CDK2AP1 Cyclin-dependent kinase 2-associated protein, Sus scrofa

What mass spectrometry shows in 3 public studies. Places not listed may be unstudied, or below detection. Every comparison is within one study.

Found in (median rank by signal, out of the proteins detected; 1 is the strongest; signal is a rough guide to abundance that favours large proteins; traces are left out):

* distal colon: no. 2100 of 3200 (1 study)
* pancreas: no. 4100 of 6900 (1 study)
* pancreatic ductal organoids: no. 5500 of 8300 (1 study)